## I79_013473, Prostaglandin E synthase 3, Cricetulus griseus

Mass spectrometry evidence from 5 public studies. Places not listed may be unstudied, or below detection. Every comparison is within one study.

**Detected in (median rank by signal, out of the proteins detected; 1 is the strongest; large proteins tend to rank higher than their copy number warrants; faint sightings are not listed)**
- CHO-K1GS cells | rank 520 of 4700 (1 study)
- CHO-K1 cells | rank 620 of 4400 (3 studies, 370 to 1300)
- V79 cells | rank 450 of 2200 (1 study)

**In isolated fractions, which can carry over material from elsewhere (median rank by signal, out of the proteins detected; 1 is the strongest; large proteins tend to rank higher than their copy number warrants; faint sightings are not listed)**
- CHO cells, subcellular fractions pooled | rank 460 of 4600 (1 study)